Title: Oxidized low-density lipoprotein receptor 1 (OLR1) in Sus scrofa

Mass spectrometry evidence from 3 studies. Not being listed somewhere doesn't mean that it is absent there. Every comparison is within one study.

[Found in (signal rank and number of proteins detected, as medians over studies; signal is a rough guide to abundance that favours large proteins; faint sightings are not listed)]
* airway leukocytes [no. 1200 of 2400 (1 study)]
* right ventricle [no. 3400 of 5000 (1 study)]

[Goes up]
* endpoint after lavage and harmful ventilation vs before injury — lung biopsies of anaesthetised Yorkshire pigs — 6.4-fold (n=2)